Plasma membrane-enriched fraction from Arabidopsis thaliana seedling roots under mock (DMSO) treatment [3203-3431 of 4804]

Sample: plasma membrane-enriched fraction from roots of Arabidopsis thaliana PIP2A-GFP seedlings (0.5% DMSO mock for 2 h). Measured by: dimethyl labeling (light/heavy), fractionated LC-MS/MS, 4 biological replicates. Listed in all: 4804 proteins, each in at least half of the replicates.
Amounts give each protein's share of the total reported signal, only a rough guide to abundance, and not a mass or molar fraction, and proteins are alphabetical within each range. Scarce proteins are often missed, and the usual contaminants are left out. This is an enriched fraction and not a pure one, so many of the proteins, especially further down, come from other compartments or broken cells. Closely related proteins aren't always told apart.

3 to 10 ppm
gene	accession	description
A36	Q4V3D2	Aspartic proteinase 36
AAE1	F4HUK6	Butanoate--CoA ligase AAE1
ABCG7	Q9ZU35	ABC transporter G family member 7
ACER	Q94IB9	Alkaline ceramidase
ACX3	P0CZ23	Acyl-coenzyme A oxidase 3, peroxisomal
ACX4	Q96329	Acyl-coenzyme A oxidase 4, peroxisomal
AGD7	O80925	ADP-ribosylation factor GTPase-activating protein AGD7
AHASS1	Q93YZ7	Acetolactate synthase small subunit 1, chloroplastic
ALA12	P57792	Probable phospholipid-transporting ATPase 12
ALEU/At3g45310	Q8H166	Thiol protease aleurain
AP4M	Q9SB50	AP-4 complex subunit mu
APD2	Q6DBH0	E3 ubiquitin-protein ligase APD2
AT1G01800	AT1G01800	NAD(P)-binding Rossmann-fold superfamily protein
AT1G08040	AT1G08040	Protein of unknown function (DUF707)
AT1G12230	AT1G12230	Aldolase superfamily protein
AT1G15350	AT1G15350	unknown protein
AT1G18070	AT1G18070	Translation elongation factor EF1A/initiation factor IF2gamma family protein
At1g18180	AT1G18180	Protein of unknown function (DUF1295)
At1g20770	AT1G20770	unknown protein
At1g22440	Q9SK87	Alcohol dehydrogenase-like 2
AT1G55450	AT1G55450	S-adenosyl-L-methionine-dependent methyltransferases superfamily protein
AT1G67510.1	AT1G67510.1	Leucine-rich repeat protein kinase family protein
AT1G73390	AT1G73390	Endosomal targeting BRO1-like domain-containing protein
At1g73940	AT1G73940	unknown protein
At1g73970	AT1G73970	unknown protein
At1g75130	AT1G75130	cytochrome P450, family 721, subfamily A, polypeptide 1
At1g77710	Q9CA23	Ubiquitin-fold modifier 1
At1g78120	AT1G78120	Tetratricopeptide repeat (TPR)-like superfamily protein
At2g01410	AT2G01410	NHL domain-containing protein
At2g02160	Q9ZUM0	Zinc finger CCCH domain-containing protein 17
At2g04340	AT2G04340	unknown protein
At2g15270	AT2G15270	unknown protein
At2g16595	AT2G16595	Translocon-associated protein (TRAP), alpha subunit
AT2G21620	AT2G21620	Adenine nucleotide alpha hydrolases-like superfamily protein
At2g33840	Q8S9J2	Tyrosine--tRNA ligase 1, cytoplasmic
At2g40730	AT2G40730	Protein kinase family protein with ARM repeat domain
At2g43200	Q9ZW75	Probable methyltransferase PMT19
At2g44730	AT2G44730	Alcohol dehydrogenase transcription factor Myb/SANT-like family protein
AT2G46230	AT2G46230	PIN domain-like family protein
At2g47710	AT2G47710	Adenine nucleotide alpha hydrolases-like superfamily protein
At2g47850	Q84W91	Zinc finger CCCH domain-containing protein 32
At3g01560	AT3G01560	Protein of unknown function (DUF1421)
At3g05100	AT3G05100	S-adenosyl-L-methionine-dependent methyltransferases superfamily protein
At3g05130	AT3G05130	BEST Arabidopsis thaliana protein match is: Prefoldin chaperone subunit family protein (TAIR:AT5G27330.1)
AT3G07140	AT3G07140	GPI transamidase component Gpi16 subunit family protein
AT3G13224	AT3G13224	RNA-binding (RRM/RBD/RNP motifs) family protein
At3g13410	AT3G13410	unknown protein
At3g13940	AT3G13940	DNA binding
AT3G15940	AT3G15940	UDP-Glycosyltransferase superfamily protein
At3g16530	Q9LK72	Lectin-like protein At3g16530
At3g19240	AT3G19240	Vacuolar import/degradation, Vid27-related protein
AT3G19370	AT3G19370	Plant protein of unknown function (DUF869)
AT3G26780.1	AT3G26780.1	Phosphoglycerate mutase family protein
At3g27200	AT3G27200	Cupredoxin superfamily protein
At3g28050	Q94JU2	WAT1-related protein At3g28050
At3g44380	AT3G44380	Late embryogenesis abundant (LEA) hydroxyproline-rich glycoprotein family
At3g56820	AT3G56820	unknown protein
At3g60360	Q9M223	Probable U3 small nucleolar RNA-associated protein 11
At3g61200	AT3G61200	Thioesterase superfamily protein
At3g62530	AT3G62530	ARM repeat superfamily protein
At4g02480	AT4G02480	AAA-type ATPase family protein
At4g03120	Q56XE4	U1 small nuclear ribonucleoprotein C
At4g10280	AT4G10280	RmlC-like cupins superfamily protein
AT4G17180.1	AT4G17180.1	O-Glycosyl hydrolases family 17 protein
AT4G18905	AT4G18905	Transducin/WD40 repeat-like superfamily protein
AT4G21580	AT4G21580	oxidoreductase, zinc-binding dehydrogenase family protein
At4g23510	AT4G23510	Disease resistance protein (TIR-NBS-LRR class) family
At4g24830	Q9SZX3	Argininosuccinate synthase, chloroplastic
At4g26130	AT4G26130	unknown protein
At4g28020	AT4G28020	unknown protein
AT4G28990	AT4G28990	RNA-binding protein-related
At4g36500	AT4G36500	unknown protein
At4g39880	AT4G39880	Ribosomal protein L23/L15e family protein
AT5G03660	AT5G03660	Family of unknown function (DUF662)
At5g11230	Q9LFN3	Probable sugar phosphate/phosphate translocator At5g11230
At5g17760	Q9FN75	AAA-ATPase At5g17760
AT5G17910.2	AT5G17910.2	unknown protein
At5g19900	AT5G19900	PRLI-interacting factor, putative
At5g20050	Q94C25	Probable receptor-like protein kinase At5g20050
AT5G21105	AT5G21105	Plant L-ascorbate oxidase
At5g23390	AT5G23390	Plant protein of unknown function (DUF639)
At5g53070	AT5G53070	Ribosomal protein L9/RNase H1
At5g56140	Q9FKT4	KH domain-containing protein At5g56140
At5g63410	AT5G63410	Leucine-rich repeat protein kinase family protein
At5g63930	Q9LVP0	Probable leucine-rich repeat receptor-like protein kinase At5g63930
ATP23	Q9SRP6	Mitochondrial inner membrane protease ATP23
ATS3A	Q681K2	Embryo-specific protein ATS3A
AVT6E	Q9M8L9	Amino acid transporter AVT6E
BAGP1	Q8W4D4	BAG-associated GRAM protein 1
BCCP1	Q42533	Biotin carboxyl carrier protein of acetyl-CoA carboxylase 1, chloroplastic
BGAL5	Q9MAJ7	Beta-galactosidase 5
BGLU19	Q9LIF9	Beta-glucosidase 19
BHP	Q93Z30	Serine/threonine-protein kinase 12
BRN1	Q8LFS6	RNA-binding protein BRN1
BXL2	Q94KD8	Probable beta-D-xylosidase 2
CAT1	Q84MA5	Cationic amino acid transporter 1
CATHB3	Q94K85	Cathepsin B-like protease 3
CBSX6	Q8GZA4	CBS domain-containing protein CBSX6
CGS1	P55217	Cystathionine gamma-synthase 1, chloroplastic
CLMP1	O48802	Protein CLMP1
CLPP2	Q9FN42	ATP-dependent Clp protease proteolytic subunit 2, mitochondrial
CML37	Q9FIH9	Calcium-binding protein CML37
COG2	F4JRR1	Conserved oligomeric Golgi complex subunit 2
CPK30	Q9SSF8	Calcium-dependent protein kinase 30
CRK27	O49564	Cysteine-rich receptor-like protein kinase 27
CRK34	Q9LDQ3	Cysteine-rich receptor-like protein kinase 34
CRK4	Q9FIM9	CDPK-related kinase 4
CSN5A/CSN5B	Q8LAZ7	COP9 signalosome complex subunit 5a
CSY3	Q9SJH7	Citrate synthase 3, peroxisomal
CuAOgamma1	Q8H1H9	Amine oxidase [copper-containing] gamma 1
CUV	F4K2E9	Pre-mRNA-splicing factor ATP-dependent RNA helicase DEAH7
CXE12	Q9SMN0	Probable carboxylesterase 12
CYB561C	Q67ZF6	Probable transmembrane ascorbate ferrireductase 3
CYCT1-5	Q9FKE6	Cyclin-T1-5
CYP71B37	Q9LIP3	Cytochrome P450 71B37
CYP81F1	O65790	Cytochrome P450 81F1
CYTC-1	O23138	Cytochrome c-1
DTX30	Q9LS19	Protein DETOXIFICATION 30
DTX43	Q9SFB0	Protein DETOXIFICATION 43
EMB3004	Q9SQT8	Bifunctional 3-dehydroquinate dehydratase/shikimate dehydrogenase, chloroplastic
EXA1	Q9FMM3	Protein ESSENTIAL FOR POTEXVIRUS ACCUMULATION 1
EXPB3	Q9M0I2	Expansin-B3
F6'H1	Q9LHN8	Feruloyl CoA ortho-hydroxylase 1
FKBP42	Q9LDC0	Peptidyl-prolyl cis-trans isomerase FKBP42
FLS5	Q9FFQ4	Probable flavonol synthase 5
FOLD2	Q9LHH7	Bifunctional protein FolD 2
FTSH8	Q8W585	ATP-dependent zinc metalloprotease FTSH 8, chloroplastic
FTSHI4	F4KF14	Probable inactive ATP-dependent zinc metalloprotease FTSHI 4, chloroplastic
GALT5	Q8RX55	Hydroxyproline O-galactosyltransferase GALT5
GAUT4	Q93ZX7	Probable galacturonosyltransferase 4
GC2	B0F9L7	Golgin candidate 2
GCP1	Q94B08	Germination-specific cysteine protease 1
GH3.17	Q9FZ87	Indole-3-acetic acid-amido synthetase GH3.17
GLR2.1	O04660	Glutamate receptor 2.1
GLYR1	Q9LSV0	Glyoxylate/succinic semialdehyde reductase 1
GONST1	Q941R4	GDP-mannose transporter GONST1
GSTF7	Q9SRY5	Glutathione S-transferase F7
GT15	Q5XF04	Probable xyloglucan galactosyltransferase GT15
HRD3A/HRD3B	Q9LM25	ERAD-associated E3 ubiquitin-protein ligase component HRD3A
HSP70-2/HSP70-18	P22954	Heat shock 70 kDa protein 2
HSP90-1	P27323	Heat shock protein 90-1
IPCS2	Q9SH93	Phosphatidylinositol:ceramide inositolphosphotransferase 2
IQD23	Q9FIT1	Protein IQ-DOMAIN 23
IQD29	A0A1P8B0B7	Protein IQ-DOMAIN 29
KU80	Q9FQ09	ATP-dependent DNA helicase 2 subunit KU80
LACS7	Q8LKS5	Long chain acyl-CoA synthetase 7, peroxisomal
LEA14	O03983	Probable desiccation-related protein LEA14
LECRKS1	Q9M9E0	L-type lectin-domain containing receptor kinase S.1
LIP5	Q9SZ15	Protein HOMOLOG OF MAMMALIAN LYST-INTERACTING PROTEIN 5
LPA1	Q9SRY4	Protein LOW PSII ACCUMULATION 1, chloroplastic
LSG1-2	Q9SJF1	GTPase LSG1-2
LTP1	Q42589	Non-specific lipid-transfer protein 1
MLS	Q9LZC3	Malate synthase
MOD1	Q9SLA8	Enoyl-[acyl-carrier-protein] reductase [NADH], chloroplastic
MPA1	Q8H0S9	Puromycin-sensitive aminopeptidase
MRS2-2	Q9FLG2	Magnesium transporter MRS2-2
MTP10	Q0WU02	Metal tolerance protein 10
MUB1	Q9MAB9	Membrane-anchored ubiquitin-fold protein 1
NAT11	Q6SZ87	Nucleobase-ascorbate transporter 11
NCRK	Q8VYY5	Receptor-like serine/threonine-protein kinase NCRK
NET1C	Q9ZQX8	Protein NETWORKED 1C
NFD5	Q8LEZ4	Small ribosomal subunit protein mS77 (rPPR2)
NHX3	Q84WG1	Sodium/hydrogen exchanger 3
NPF5.11	Q8RX67	Protein NRT1/ PTR FAMILY 5.11
NRPB3	Q39211	DNA-directed RNA polymerases II, IV and V subunit 3
NUP133	F4IGA5	Nuclear pore complex protein NUP133
OOP	Q94AM1	Organellar oligopeptidase A, chloroplastic/mitochondrial
OPT4	Q9FME8	Oligopeptide transporter 4
OPT7	O82485	Oligopeptide transporter 7
ORP3B/ORP3A	Q9SR33	Oxysterol-binding protein-related protein 3B
PAL2	P45724	Phenylalanine ammonia-lyase 2
PAT23	Q3EC11	Probable protein S-acyltransferase 23
PATL5	Q9M0R2	Patellin-5
PCMP-H41	Q9SHZ8	Pentatricopeptide repeat-containing protein At2g22070
PDLP3	O22784	Plasmodesmata-located protein 3
PDS5C	Q8GUP3	Sister chromatid cohesion protein PDS5 homolog C
PERK8	Q9FFW5	Proline-rich receptor-like protein kinase PERK8
PEX3-2	Q8S9K7	Peroxisome biogenesis protein 3-2
PGI1	Q8H103	Glucose-6-phosphate isomerase 1, chloroplastic
PHS2	Q9SD76	Alpha-glucan phosphorylase 2, cytosolic
PIP2-5	Q9SV31	Probable aquaporin PIP2-5
PLC7	Q9LY51	Phosphoinositide phospholipase C 7
PME60	Q9FHN4	Probable pectinesterase/pectinesterase inhibitor 60
PRR2	Q9SVP6	Pinoresinol reductase 2
PXC3	O22938	Leucine-rich repeat receptor-like tyrosine-protein kinase PXC3
RABC2A	O49841	Ras-related protein RABC2a
RBL	Q0WVH0	Protein REBELOTE
RBL20	Q9LET3	Rhomboid-like protein 20
RBOHF	O48538	Respiratory burst oxidase homolog protein F
RBP45A	Q9FPJ8	Polyadenylate-binding protein RBP45A
RGGA	O23523	RGG repeats nuclear RNA binding protein A
RH40	Q9SQV1	DEAD-box ATP-dependent RNA helicase 40
RKF3	P93050	Probable LRR receptor-like serine/threonine-protein kinase RKF3
RLT2	Q9FFH1	Homeobox-DDT domain protein RLT2
rps15	P56805	Small ribosomal subunit protein uS15c
RRP6L3	A9LLI8	Protein RRP6-like 3
SBP1	O23264	Selenium-binding protein 1
SD25	Q8RWZ5	G-type lectin S-receptor-like serine/threonine-protein kinase SD2-5
SEC5B	F4HWE6	Exocyst complex component SEC5B
SEOA	Q93XX2	Protein SIEVE ELEMENT OCCLUSION A
SGR6	F4IP13	Protein SHOOT GRAVITROPISM 6
SIS3	Q8GYT9	E3 ubiquitin-protein ligase SIS3
SPS3	Q5HZ00	Solanesyl diphosphate synthase 3, chloroplastic/mitochondrial
SPT16	O82491	FACT complex subunit SPT16
TBL13	Q9ZQR5	Protein trichome birefringence-like 13
TBL28	Q94K00	Protein trichome birefringence-like 28
TBL5	F4K5K4	Protein trichome birefringence-like 5
TED7	Q9FI79	Protein TRACHEARY ELEMENT DIFFERENTIATION-RELATED 7
THRRS	O04630	Threonine--tRNA ligase, mitochondrial 1
TIK	Q0WSX8	TIR domain-containing protein
TIM22-2	Q94EH2	Chloroplastic import inner membrane translocase subunit TIM22-2
TIM23-1	Q9LNQ1	Mitochondrial import inner membrane translocase subunit TIM23-1
TIP2-1	Q41951	Aquaporin TIP2-1
TOR1	Q9T041	Microtubule-associated protein TORTIFOLIA1
TPS7	Q9LMI0	Probable alpha,alpha-trehalose-phosphate synthase [UDP-forming] 7
TPST	Q3EDG5	Protein-tyrosine sulfotransferase
TUBB8	P29516	Tubulin beta-8 chain
UBP14	Q8L6Y1	Ubiquitin carboxyl-terminal hydrolase 14
UEV1D	Q9SVD7	Ubiquitin-conjugating enzyme E2 variant 1D
UGT73B2	Q94C57	UDP-glucosyl transferase 73B2
UNI	Q940K0	Disease resistance protein UNI
UP3	Q9SIP1	Stress-response A/B barrel domain-containing protein UP3
VIK	Q9XI87	Serine/threonine-protein kinase VIK
VIP2	Q9FPW4	Probable NOT transcription complex subunit VIP2
VPS33	Q94KJ7	Vacuolar protein-sorting-associated protein 33 homolog
WPP1	Q9FMH6	WPP domain-containing protein 1
XERO2	P42758	Dehydrin Xero 2
XI-1	Q39160	Myosin-5
XTH32	Q9SJL9	Probable xyloglucan endotransglucosylase/hydrolase protein 32